SYNPO2L – Synaptopodin 2 like, Bos taurus [E1BDC7]

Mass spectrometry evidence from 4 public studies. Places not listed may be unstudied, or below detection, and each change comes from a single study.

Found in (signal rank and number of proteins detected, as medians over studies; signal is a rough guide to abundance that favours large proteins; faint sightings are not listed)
• longissimus thoracis muscle	#230 of 600 (1 study)
• skeletal muscle	#300 of 590 (2 studies, 160 to 440)
• myoblasts	#1500 of 4800 (1 study)

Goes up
• conventional differentiation medium vs undifferentiated myoblasts in myoblast medium — primary bovine myoblast lines derived from skeletal muscle and expanded in culture — 2.7× (n=2)